## PF3D7_0905800 TFIIS N-terminal domain-containing protein, Plasmodium falciparum

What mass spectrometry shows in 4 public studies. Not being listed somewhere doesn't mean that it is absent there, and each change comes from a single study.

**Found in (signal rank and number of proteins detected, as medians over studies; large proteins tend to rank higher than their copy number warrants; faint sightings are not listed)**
- asexual blood stage (Plasmodium falciparum with Homo sapiens); rank 1400 of 5900 (1 study)
- cultured cells; rank 1200 of 3800 (2 studies, 860 to 1600)
- gametocytes; rank 2000 of 4300 (1 study)
- cultured cells (Plasmodium falciparum with Homo sapiens); rank 1700 of 2500 (1 study)